Title: Cytochrome C oxidase subunit VI, putative (Tc00.1047053504069.20), Trypanosoma cruzi

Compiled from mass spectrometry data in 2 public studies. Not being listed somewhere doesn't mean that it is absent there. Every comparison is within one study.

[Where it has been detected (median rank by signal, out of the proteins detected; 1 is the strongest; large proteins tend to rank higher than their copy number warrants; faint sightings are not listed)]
* cultured cells; no. 290 of 1900 (1 study)
* trypomastigotes; no. 400 of 3400 (1 study)
* amastigotes; no. 720 of 4700 (1 study)
* cultured cells; no. 470 of 1900 (1 study)
* epimastigotes; no. 1600 of 7500 (1 study)